## Calcium load-activated calcium channel (At3g12030) in Arabidopsis thaliana [AT3G12030]

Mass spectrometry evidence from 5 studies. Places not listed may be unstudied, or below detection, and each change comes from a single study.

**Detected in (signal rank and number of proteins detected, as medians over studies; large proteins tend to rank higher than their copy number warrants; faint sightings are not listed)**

* shoot  rank 2400 of 6100 (2 studies, 2000 to 2800)
* leaf epidermis  rank 2200 of 3700 (1 study)
* root  rank 4000 of 7600 (3 studies, 2400 to 4300)

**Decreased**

* nitrogen starvation vs control with nitrogen, in Arabidopsis thaliana Col-0 plants: 2.6-fold (n=4)
* nitrogen starvation vs control with nitrogen, in atg5 knockout, in Arabidopsis thaliana plants: 2.5-fold (n=4)
* nitrogen starvation vs control with nitrogen, in atg7 knockout, in Arabidopsis thaliana plants: 22-fold (n=4)